## Staphylococcus aureus SAOUHSC_00105 (Phosphonate ABC transporter, substrate-binding protein, putative) [Q2G1L7]

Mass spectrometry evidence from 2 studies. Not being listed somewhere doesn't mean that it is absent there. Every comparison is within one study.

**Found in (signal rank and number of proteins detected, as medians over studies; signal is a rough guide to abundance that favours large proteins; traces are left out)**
• cultured cells	no. 930 of 1400 (1 study)

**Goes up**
• A549 cell infection environment vs TSB medium [ciprofloxacin-resistant Staphylococcus aureus (strain NCTC 8325 background)]: 2.7-fold (n=3)
• A549 cell infection environment vs TSB medium [ciprofloxacin-sensitive Staphylococcus aureus (strain NCTC 8325 background)]: 3.3-fold (n=3)
• ciprofloxacin-resistant vs ciprofloxacin-sensitive strain, both in TSB medium [ciprofloxacin-resistant Staphylococcus aureus (strain NCTC 8325 background) vs ciprofloxacin-sensitive Staphylococcus aureus (strain NCTC 8325 background)]: 5-fold (n=3)
• monensin-resistant mutant 2 vs susceptible parent strain [Staphylococcus aureus USA300 JE2 strains grown in Mueller-Hinton broth]: 1.4-fold (n=2)